## SNAP91 (Synaptosome associated protein 91) in Gallus gallus

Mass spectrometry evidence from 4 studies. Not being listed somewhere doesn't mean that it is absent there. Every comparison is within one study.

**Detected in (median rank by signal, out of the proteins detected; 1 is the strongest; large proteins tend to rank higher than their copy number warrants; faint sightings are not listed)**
- brain: no. 730 of 6300 (1 study)
- DT40 cells: no. 2200 of 5100 (2 studies, 1900 to 2600)
- bursa of Fabricius (Gallus gallus with Reticuloendotheliosis virus): no. 3400 of 5600 (1 study)